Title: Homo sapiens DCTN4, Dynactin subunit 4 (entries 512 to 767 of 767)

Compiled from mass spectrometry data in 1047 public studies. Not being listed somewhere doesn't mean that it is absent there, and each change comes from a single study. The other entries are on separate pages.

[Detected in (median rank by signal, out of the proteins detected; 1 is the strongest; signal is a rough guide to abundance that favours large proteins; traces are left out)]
• naive pluripotent stem cells  no. 2400 of 4300 (1 study)
• pericytes (Homo sapiens with Severe acute respiratory syndrome coronavirus 2)  no. 3000 of 6500 (1 study)
• liver  no. 2600 of 5000 (12 studies, middle half 2200 to 3000)
• Huh7 cells (Homo sapiens with SARS coronavirus)  no. 3000 of 6500 (1 study)
• Merkel cell carcinoma xenograft tumor (Homo sapiens with Mus musculus)  no. 3800 of 11000 (1 study)
• MM.1S cells  no. 2900 of 6400 (6 studies, 1500 to 3700)
• 22Rv1 cells  no. 2800 of 5600 (6 studies, 500 to 3500)
• foreskin fibroblasts  no. 3100 of 7200 (1 study)
• Huh7 cells (Homo sapiens with MERS coronavirus)  no. 3100 of 6900 (1 study)
• MUTZ-3 cells  no. 2400 of 4200 (1 study)
• monocytes (Homo sapiens with Zika virus)  no. 2000 of 2800 (1 study)
• HMC3 cells  no. 3300 of 8100 (2 studies, 1900 to 4800)
• liver metastasis  no. 3100 of 7000 (1 study)
• 2-cell embryo  no. 2900 of 6100 (1 study)
• NCI-H2030 cells  no. 2800 of 5600 (2 studies, 2600 to 3000)
• circulating osteoprogenitor cells  no. 2000 of 2900 (1 study)
• iPSC-derived retinal pigment epithelium  no. 3200 of 7600 (1 study)
• KM12 cells  no. 2800 of 5500 (2 studies, 2400 to 3200)
• Ramos cells  no. 2500 of 4500 (5 studies, 1800 to 3400)
• Hs 578T cells  no. 2800 of 5600 (2 studies, 2700 to 2900)
• AGS cells  no. 2700 of 5300 (3 studies, 2500 to 3500)
• colon cancer cells  no. 2900 of 6100 (1 study)
• KGN cells  no. 2400 of 4100 (3 studies, 1900 to 2500)
• 451Lu cells  no. 2400 of 4000 (1 study)
• HPNE cells  no. 2600 of 4900 (1 study)
• ovarian carcinoma  no. 2500 of 4400 (1 study)
• LM3 cells  no. 2700 of 5300 (1 study)
• SKOV3-IP1 cells  no. 3000 of 6300 (1 study)
• testis  no. 2900 of 5700 (1 study)
• NCI-H660 cells  no. 3700 of 9500 (1 study)
• NCI-H929 cells  no. 3500 of 8500 (1 study)
• K562 cells  no. 3000 of 6200 (19 studies, middle half 2600 to 3400)
• NCI-H1650 cells  no. 2200 of 3300 (1 study)
• SiHa cells (Homo sapiens with Human papillomavirus type 16)  no. 2400 of 3900 (1 study)
• OE33 cells  no. 2800 of 5500 (1 study)
• MIA PaCa-2 cells  no. 3000 of 6100 (8 studies, middle half 2100 to 3200)
• BT-20 cells  no. 3000 of 6000 (2 studies, 2300 to 3600)
• meninges  no. 2100 of 3100 (1 study)
• primary hepatocytes  no. 2800 of 5400 (2 studies, 2800 to 2900)
• astrocytes (Homo sapiens with Severe acute respiratory syndrome coronavirus 2)  no. 2900 of 5600 (1 study)
• metastatic pancreatic ductal adenocarcinoma tumor  no. 3200 of 7000 (1 study)
• hematopoietic stem cells  no. 2300 of 3500 (1 study)
• AML cells  no. 2900 of 5800 (4 studies, 1900 to 3800)
• fibroblasts (Homo sapiens with Human betaherpesvirus 5)  no. 3200 of 6900 (1 study)
• skin-derived mast cells  no. 2500 of 4100 (1 study)
• DLD-1 cells  no. 2500 of 4200 (8 studies, middle half 2200 to 2600)
• THP-1 cells (Homo sapiens with Semliki Forest virus)  no. 2700 of 4900 (1 study)
• DAOY cells  no. 3000 of 5900 (2 studies, 2000 to 4000)
• HCT-15 cells  no. 2800 of 5400 (1 study)
• induced regulatory T cells  no. 2300 of 3500 (1 study)
• DU145 cells  no. 3100 of 6200 (2 studies, 2100 to 4000)
• iPSC-derived cardiomyocyte differentiation culture  no. 2600 of 4400 (1 study)
• OVCAR-3 cells  no. 3600 of 8700 (2 studies, 2200 to 5100)
• A549-ACE2 cells (Homo sapiens with Severe acute respiratory syndrome-related coronavirus)  no. 2900 of 5700 (1 study)
• aortic smooth muscle cells  no. 2800 of 5300 (1 study)
• astrocytes (Homo sapiens with Human immunodeficiency virus 1 with Severe acute respiratory syndrome coronavirus 2)  no. 2900 of 5600 (1 study)
• NLF cells  no. 2300 of 3600 (1 study)
• VCaP cells  no. 3100 of 6300 (2 studies)
• urothelial tumoroids  no. 2400 of 3800 (1 study)
• A431/CCKBR cells  no. 2300 of 3500 (1 study)
• colorectal tumor  no. 3100 of 6100 (3 studies, 2600 to 3200)
• H4 cells  no. 2800 of 5100 (1 study)
• intestinal epithelial cell monolayers  no. 2900 of 5500 (1 study)
• A431 cells  no. 3500 of 7900 (3 studies, 2800 to 3500)
• H441 cells  no. 3500 of 7700 (2 studies, 3300 to 3600)
• bone marrow plasma cells  no. 3000 of 5900 (1 study)
• patient-derived glioblastoma cells  no. 2500 of 4100 (1 study)
• colon  no. 2700 of 4800 (3 studies, 1700 to 2700)
• carotid atherosclerotic plaque  no. 2600 of 4400 (1 study)
• breast tumor  no. 2700 of 4600 (5 studies, 1700 to 3400)
• IGROV1 cells  no. 2900 of 5200 (1 study)
• Mono-Mac-6 cells  no. 3100 of 6000 (1 study)
• AMO-1 cells  no. 2500 of 3900 (2 studies, 1700 to 3300)
• LM2 cells  no. 3400 of 7400 (1 study)
• stem cell-derived cerebral organoids  no. 3000 of 5600 (1 study)
• kidney organoids  no. 2400 of 3500 (1 study)
• iPSC-derived podocytes  no. 2400 of 3400 (1 study)
• low-grade serous ovarian cancer cells  no. 2400 of 3400 (1 study)
• gastric cancer cell lines  no. 3500 of 7500 (1 study)
• IMR-90 cells  no. 3500 of 7500 (1 study)
• OCI-Ly1 cells  no. 3600 of 7900 (1 study)
• cultured cancer cells  no. 3800 of 8300 (1 study)
• HEK293T cells (Homo sapiens with Severe acute respiratory syndrome coronavirus 2)  no. 3000 of 5200 (1 study)
• NB4 cells  no. 2900 of 4900 (2 studies, 2200 to 3600)
• proximal tubular epithelial cells  no. 3300 of 6400 (1 study)
• Huh7 xenograft tumor (Homo sapiens with Mus musculus)  no. 2800 of 4400 (1 study)
• Capan-2 cells  no. 2900 of 4900 (1 study)
• HFFF-TERT fibroblasts (Homo sapiens with human cytomegalovirus)  no. 3200 of 5800 (1 study)
• SET-2 cells  no. 3200 of 5900 (1 study)
• SCaBER cells  no. 3100 of 5400 (1 study)
• endometrium  no. 2700 of 4000 (1 study)
• MAST109 cells  no. 3900 of 8700 (1 study)
• HEL cells  no. 3100 of 5500 (1 study)
• Ewing sarcoma cells  no. 3600 of 7300 (1 study)
• SIG-M5 cells  no. 3200 of 5800 (1 study)
• UT-7 cells  no. 3200 of 5900 (1 study)
• HSMM-C3 cells  no. 2700 of 4100 (1 study)
• NALM-6 cells  no. 3800 of 8100 (1 study)
• CD34+ bone marrow cells  no. 2700 of 4100 (1 study)
• embryoid bodies  no. 3600 of 7200 (1 study)
• stem cell-derived islets  no. 2900 of 4700 (1 study)
• limbal epithelial stem cells  no. 2700 of 4100 (1 study)
• OCI-AML3 cells  no. 3100 of 5200 (2 studies, 2600 to 3600)
• ML-2 cells  no. 3300 of 5800 (1 study)
• EBC-1 cells  no. 3600 of 7100 (1 study)
• HLE-B3 cells  no. 2900 of 4600 (1 study)
• acute myeloid leukemia cells  no. 2800 of 4300 (1 study)
• Kasumi-1 cells  no. 2900 of 4500 (3 studies, 2000 to 3300)
• exocrine pancreas parenchyma  no. 3400 of 5900 (1 study)
• cancer cell lines  no. 3700 of 6900 (2 studies, 3500 to 3900)
• Mast97 cells  no. 4100 of 8700 (1 study)
• HPAF-II cells  no. 3100 of 4900 (1 study)
• iPSC-derived cardiac cells  no. 3700 of 6800 (1 study)
• MM6 cells  no. 3400 of 5900 (1 study)
• RS4;11 cells  no. 3400 of 5800 (1 study)
• EOL-1 cells  no. 3400 of 5900 (1 study)
• HEL92.1.7 cells  no. 3400 of 5800 (1 study)
• induced hepatocytes  no. 3500 of 5900 (1 study)
• hESC-derived organoids  no. 3900 of 7200 (1 study)
• OCI-AML2 cells  no. 3600 of 6100 (1 study)
• ME-1 cells  no. 3500 of 5800 (1 study)
• iPSC-derived myoblasts  no. 3500 of 5700 (1 study)
• KCNR cells  no. 4400 of 8700 (1 study)
• PLB-985 cells  no. 3600 of 5900 (1 study)
• pluripotent stem cells  no. 3500 of 5600 (1 study)
• Burkitt lymphoma tumor  no. 3300 of 4900 (1 study)
• PL-21 cells  no. 3600 of 5700 (1 study)
• MEL202 R625G-DEG cells  no. 4200 of 7900 (1 study)
• patient-derived tumoroids  no. 3900 of 6600 (1 study)
• JJN-3 cells  no. 4400 of 8400 (1 study)
• SD-1 cells  no. 3600 of 5700 (1 study)
• head and neck squamous cell carcinoma tumor  no. 4600 of 9200 (1 study)
• KBM-7 cells  no. 4300 of 7500 (1 study)
• KG-1 cells  no. 3900 of 6000 (1 study)
• OCI-AML5 cells  no. 3900 of 5900 (1 study)
• colorectal cancer organoids  no. 4100 of 6200 (1 study)
• KG-1a cells  no. 4200 of 6000 (1 study)
• OV81.2 cells  no. 4800 of 7200 (1 study)
• SEM cells  no. 5300 of 8100 (1 study)

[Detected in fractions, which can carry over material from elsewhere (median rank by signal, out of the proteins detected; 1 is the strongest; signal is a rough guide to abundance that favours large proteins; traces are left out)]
• angular gyrus, sarkosyl-insoluble fraction  no. 640 of 7500 (1 study)
• iPSC-derived motor neurons, synaptosomes  no. 500 of 3300 (1 study)
• MDA-MB-231 cells, extracellular vesicles  no. 450 of 1900 (1 study)
• fibroblasts, cytosol  no. 830 of 6100 (1 study)
• fibroblasts, cytosol (Homo sapiens with Murine respirovirus)  no. 820 of 5900 (1 study)
• cerebral cortex, synaptoneurosomes  no. 810 of 5400 (1 study)
• retina, lysis buffer extract  no. 770 of 4400 (1 study)
• iPSC-derived astrocytes, extracellular vesicles (Homo sapiens with JC polyomavirus)  no. 780 of 3600 (1 study)
• angular gyrus, Sarkosyl-soluble fraction  no. 860 of 4000 (1 study)
• iPSC-derived astrocytes, extracellular vesicles  no. 810 of 3600 (1 study)
• engineered vascular tissue, ECM-enriched extract (guanidine)  no. 1300 of 7800 (1 study)
• foreskin fibroblasts, cytoplasm  no. 1300 of 5900 (1 study)
• spinal cord, synaptoneurosomes  no. 1300 of 5500 (1 study)
• H1299 cells, nuclear inclusions  no. 1000 of 3300 (1 study)
• engineered vascular tissue, soluble extract  no. 1700 of 8100 (1 study)
• fibroblasts, organelles (Homo sapiens with Murine respirovirus)  no. 1800 of 6700 (1 study)
• iPSC-derived cardiac fibroblast matrix, decellularized extracellular matrix  no. 1700 of 5700 (1 study)
• IMR-90 cells, insoluble fraction  no. 2100 of 7300 (1 study)

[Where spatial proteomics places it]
• actin cytoskeleton  U2OS cells
• cytosol  NCI-H1975 cells, NCI-H2009 cells, NCI-H727 cells, HFFF2 cells

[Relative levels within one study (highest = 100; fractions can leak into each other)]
• liver sinusoidal endothelial cells 100, hepatic stellate cells 99, Kupffer cells 77, hepatocytes 15
• foreskin fibroblasts 100, embryoid bodies 74, induced pluripotent stem cells 54
• foreskin fibroblasts 100, embryoid bodies 65, embryonic stem cells 56
• Mono-Mac-6 cells 100, SET-2 cells 91, ML-2 cells 88, SIG-M5 cells 87, down to KG-1a cells 45
• COR-L24 cells 100, TT cells 89, KYSE-270 cells 53, SU.86.86 cells 40
• SNU-387 cells 100, HLE cells 84, HLF cells 63, HuH-1 cells 58, down to HepG2 cells 35
• PANC-1 cells 100, Panc 10.05 cells 81, HPAC cells 70, MIA PaCa-2 cells 68, down to AsPC-1 cells 30
• SNU-387 cells 100, HLE cells 85, PH5CM-LTb1 cells 66, HLF cells 63, down to HepG2 cells 36
• fractions of neural stem cells: cytosol 100, whole 71, nucleus 47

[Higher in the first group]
• BT-549 triple-negative breast cancer cells vs non-tumorigenic MCF-10A cells — human BT-549 breast cancer cells vs human MCF-10A breast epithelial cells — 1.7x (n=9)
• day 43 vs day 0 of differentiation — human cerebral organoids derived from stem cells — 1.4x (n=4)
• day 70 vs day 0 of differentiation — human cerebral organoids derived from stem cells — 1.6x (n=4)
• day 120 vs day 0 of differentiation — human cerebral organoids derived from stem cells — 1.6x (n=4)
• neurons vs neural progenitor cells — cortical neurons differentiated from human induced pluripotent stem cells vs neural progenitor cells differentiated from human induced pluripotent stem cells — 2.5x (n=6)
• cortical organoids (IDMA medium) vs undifferentiated iPSCs — 10-week cortical organoids differentiated from human induced pluripotent stem cells vs human induced pluripotent stem cells (UCLiOO017-A-1 line) — 3.3x (n=3)
• cortical organoids (BrainPhys medium) vs undifferentiated iPSCs — 10-week cortical organoids differentiated from human induced pluripotent stem cells vs human induced pluripotent stem cells (UCLiOO017-A-1 line) — 3x (n=3)
• 14 days of differentiation (PBS) vs undifferentiated — human neural stem cells differentiated in culture for 14 days vs human neural stem cells in culture — 1.5x (n=3)
• 90 days of differentiation vs undifferentiated stem cells — human neocortex-derived neuroepithelial stem cell cultures — 2.2x (n=3)
• embryoid bodies vs iPSCs — embryoid bodies differentiated from human hi12 iPSCs vs human hi12 induced pluripotent stem cells — 1.3x (n=3)
• gefitinib-resistant HCC827/GR vs parental HCC827 — human HCC827 lung adenocarcinoma cells — 1.5x (n=3)
• MG132 vs untreated, in wild type — mitochondria isolated from human HEK293 cells — 1.5x (n=3)
• MG132 vs DMSO in complete medium — human HEK293T cells — 1.6x (n=4)
• MG132 vs DMSO in cysteine-free medium — human HEK293T cells — 2.3x (n=4)
• Ngn2-induced neurons (18 days) vs hiPSCs — human hiPSC-derived Ngn2-induced neurons vs human hiPSCs — 3.4x (n=2)
• day 2 vs day 0 of neuronal differentiation — H9 human embryonic stem cells differentiating into induced neurons by NGN2 induction — 1.4x (n=2)
• day 4 vs day 0 of neuronal differentiation — H9 human embryonic stem cells differentiating into induced neurons by NGN2 induction — 1.6x (n=2)
• day 6 vs day 0 of neuronal differentiation — H9 human embryonic stem cells differentiating into induced neurons by NGN2 induction — 1.8x (n=2)
• day 8 vs day 0 of neuronal differentiation — H9 human embryonic stem cells differentiating into induced neurons by NGN2 induction — 2x (n=2); this study has 2 more such comparisons
• 9 days of differentiation vs undifferentiated iPSCs — human iPSC-derived NGN2-induced glial-free excitatory neurons (igNeurons) differentiated from iPSCs — 3.4x (n=3)
• day 40 neurons vs undifferentiated iPSCs — human iPSC-derived NGN2-induced glial-free excitatory neurons (igNeurons) differentiated from iPSCs — 3.2x (n=3)
• day 7 of neuronal induction vs undifferentiated iPSCs — human iPSC-derived cells carrying doxycycline-inducible NGN2, cultured feeder-free — 3x (n=3)
• day 14 of neuronal induction vs undifferentiated iPSCs — human iPSC-derived cells carrying doxycycline-inducible NGN2, cultured feeder-free — 2.4x (n=3)
• day 60 vs day 5 of maturation, wild type — human iPSC-derived cardiomyocytes — 3.3x (n=3)
• day 17 of differentiation vs day 0 — human induced pluripotent stem cells differentiated into keratinocytes in culture — 1.9x (n=5)
• day 3 of neuronal differentiation vs undifferentiated iPSCs — human KOLF2.1J iPSCs differentiated into neurons in culture — 2x (n=5)
• day 7 of neuronal differentiation vs undifferentiated iPSCs — human KOLF2.1J iPSCs differentiated into neurons in culture — 3.8x (n=5)
• day 10 of neuronal differentiation vs undifferentiated iPSCs — human KOLF2.1J iPSCs differentiated into neurons in culture — 4.8x (n=5)
• day 14 of neuronal differentiation vs undifferentiated iPSCs — human KOLF2.1J iPSCs differentiated into neurons in culture — 4.5x (n=5); this study has 2 more such comparisons
• day 5 vs day 0 of doxycycline-induced NGN3 differentiation — human NGN3-inducible iPSC-derived neurons (NGN3m line) differentiated in culture — 2.8x (n=3)
• day 5 vs day 3 of doxycycline-induced NGN3 differentiation — human NGN3-inducible iPSC-derived neurons (NGN3m line) differentiated in culture — 1.9x (n=3)
• day 4 of differentiation vs day 0 iPSCs — human Ff-I01 iPSCs differentiated into hepatocyte-like cells in 2D culture — 1.4x (n=2)
• day 34 vs day 22 of differentiation — kidney organoids differentiated from human induced pluripotent stem cells — 1.5x (n=3)
• day 15 of differentiation vs day 0, wild type — human LUHMES cells differentiated towards neurons in culture — 2.9x (n=3)
• TGF-β1 (10 days) vs untreated — human MCF10A cells — 1.4x (n=2)
• palbociclib (7 days) vs DMSO — serum-free culture medium of human MDA-MB-231 breast cancer cells — 1.3x (n=3)
• MDA-MB-231 triple-negative breast cancer cells vs non-tumorigenic MCF-10A cells — human MDA-MB-231 breast cancer cells vs human MCF-10A breast epithelial cells — 1.5x (n=9)
• day 8 vs day 0 of neuronal induction, 2D culture — human ReNcell neural stem cells differentiated into neurons — 1.4x (n=2)
• day 18 vs day 0 of neuronal induction, 2D culture — human ReNcell neural stem cells differentiated into neurons — 1.4x (n=2)
• palbociclib alone (enlarged) vs palbociclib plus Torin1 for 6 days — human RPE1 cells arrested in G1 with palbociclib — 1.4x (n=3)
• 8 days vs 0 min of differentiation — human pluripotent stem cells differentiating into cerebral organoids — 1.3x (n=4)

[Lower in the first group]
• PRDX6 knockdown vs control siRNA — human A549 lung carcinoma cells — 1.6x (n=3)
• PRDX6 knockdown vs control siRNA, both with 4 Gy ionizing radiation — human A549 lung carcinoma cells — 1.6x (n=3)
• EBV infection (7 days) vs uninfected — primary B cells isolated from human peripheral blood and cultured — 1.3x (n=3)
• adipogenic differentiation (14 days) vs undifferentiated — human bone marrow-derived mesenchymal stromal cells expanded in culture — 1.8x (n=5)
• Barrett's esophagus vs normal esophagus — esophageal biopsies from humans — 3.6x (n=5)
• 5 µM FRB44 vs untreated — patient-derived GNS166 glioma stem cells cultured as adherent neural stem cell cultures — 1.6x (n=4)
• iPSC 201B7 vs parental dermal fibroblasts — human induced pluripotent stem cells 201B7 vs human dermal fibroblasts HDF1388 in culture — 2.1x (n=3)
• aneurysm tissue without thrombus vs control aorta — infrarenal abdominal aorta tissue from human adults — 1.7x (n=5)
• ATP6V1E1 knockdown vs non-targeting control — lysosomes isolated by Lyso-IP from human K562 CRISPRi cells (total lysosomal extract) — 1.3x (n=3)
• differentiation day 3 (72 h) vs proliferating myoblasts (day -1) — immortalized human KM155C25 skeletal muscle satellite cells — 1.4x (n=3)
• differentiation day 4 (96 h) vs proliferating myoblasts (day -1) — immortalized human KM155C25 skeletal muscle satellite cells — 1.4x (n=3)
• LNCaP prostate cancer cells vs benign RWPE-1 cells, both in MEM — human LNCaP prostate cancer cells vs human RWPE-1 benign prostate epithelial cells — 1.6x (n=3)
• 7 days after wounding vs 1 day after wounding — full-thickness skin biopsies from leg wounds of healthy older adults — 1.4x (n=14)

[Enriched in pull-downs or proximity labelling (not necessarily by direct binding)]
• FLAG-AK2 pull-down vs empty vector pull-down, both SDA crosslinked in cells — anti-FLAG pull-downs from human 293 cells transfected with FLAG-AK2 vs anti-FLAG pull-downs from human 293 cells transfected with empty vector — 2.1x (n=3)
• HA-miniTurboID-DPP9 S730A pull-down vs cells without bait, both with thapsigargin — streptavidin pull-downs of biotinylated proteins from human HEK293 DPP9 knockout Flp-In T-REx cells — quantified only in mTB-DPP9 S730A bait (n=2)
• anti-BOLL pull-down vs IgG control pull-down — immunoprecipitates from oocyte-like cells differentiated from human H9 embryonic stem cells with BMP4 and BOLL overexpression — 2.1x (n=2)
• TwinStrep-CCT7 pull-down vs mock translation — StrepTactin pull-downs from in vitro translation reactions in rabbit reticulocyte lysate — quantified only in CCT7 bait (n=3)
• TwinStrep-CCT7 vs 3xFLAG-CCT7, StrepTactin pull-downs — StrepTactin pull-downs from in vitro translation reactions in rabbit reticulocyte lysate — quantified only in CCT7 bait (n=3)
• TurboID-TRIM52 pull-down vs TurboID-EGFP pull-down, both untreated — streptavidin pull-downs of biotinylated proteins from human RKO cells expressing TurboID-TRIM52 vs streptavidin pull-downs of biotinylated proteins from human RKO cells expressing TurboID-EGFP — 3.2x (n=3)

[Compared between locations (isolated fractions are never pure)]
• cancer-associated fibroblasts vs cancer cell lines — Homo sapiens — 1.9x higher (n=3)
• nucleus vs cytosol, resting cells — Homo sapiens CD4+ T cells — 2.8x lower (n=3)
• membrane/organelle fraction vs cytosol, resting cells — Homo sapiens CD4+ T cells — 3.1x lower (n=3)
• isolated cerebral vessels vs bulk cortical tissue — cortical brain tissue of healthy adult humans — 2.5x lower (n=4)
• fibroblasts vs iPSCs — Homo sapiens — 1.9x higher (n=3)
• foreskin fibroblasts vs H9 embryonic stem cells — Homo sapiens — 1.6x higher (n=3)
• foreskin fibroblasts vs HS980 embryonic stem cells — Homo sapiens — 1.8x higher (n=3)
• nuclear vs cytoplasmic fraction, mock-infected — Homo sapiens foreskin fibroblasts — 2.7x lower (n=3)
• nuclear fraction vs cytoplasmic fraction — Homo sapiens HEK293F cells — 1.6x lower (n=4)
• hepatic stellate cells vs hepatocytes — Homo sapiens — 5.7x higher (n=3)
• HepG2 cells vs PH5CH hepatocytes — Homo sapiens — 1.6x lower (n=3)
• HUVECs vs iPSCs — Homo sapiens — 1.9x higher (n=3)
• neurites vs somata, wild-type ZNF804A — Homo sapiens iPSC-derived cortical neurons — 1.6x higher (n=5)
• liver sinusoidal endothelial cells vs hepatocytes — Homo sapiens — 6.1x higher (n=3)
• nucleus vs whole cell input — human neural stem cells — 1.5x lower (n=4)
• nucleus vs cytosol — human neural stem cells — 2.1x lower (n=4)
• stroma vs tumor epithelium — Homo sapiens — 2.7x higher (n=15)
• white matter vs cortex in control brain — laser-microdissected formalin-fixed post-mortem human brain tissue — 1.7x higher (n=3)

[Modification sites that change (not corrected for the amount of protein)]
• S196 phosphorylation (Q9UJW0): 10% serum (10 min) vs untreated — human cardiac myocytes (HCM) in culture — 2.7x higher (n=4)
• S196 phosphorylation (Q9UJW0): 10% serum (10 min) vs untreated — human DLD-1 cells — 3.9x higher (n=4)
• S196 phosphorylation (Q9UJW0): 10% serum (10 min) vs untreated — human HaCaT cells — 6.8x higher (n=4)
• S196 phosphorylation (Q9UJW0): 10% serum (10 min) vs untreated — human HepG2 cells — 2.3x higher (n=4)
• S196 phosphorylation (Q9UJW0): 10% serum (10 min) vs untreated — human ML-1 cells — 4x higher (n=4)
• S196 phosphorylation (Q9UJW0): okadaic acid vs untreated — human retinal pigment epithelial cells — 7.6x higher (n=3)
• S196 phosphorylation (Q9UJW0): trametinib (1 µM, 2 h) vs DMSO — human WM239a melanoma cells stably expressing BRAF V600E — 3.2x lower (n=4)
• S198 phosphorylation (Q9UJW0): 10% serum (10 min) vs untreated — human cardiac myocytes (HCM) in culture — 43x higher (n=4)
• Y173 phosphotyrosine (Q9UJW0): pirtobrutinib vs DMSO in wild-type BTK cells — human TMD8 lymphoma cells expressing BTK — 1.5x higher (n=2)
• Y173 phosphotyrosine (Q9UJW0): pirtobrutinib vs DMSO in BTK L528W cells — human TMD8 lymphoma cells expressing BTK — 1.3x higher (n=3)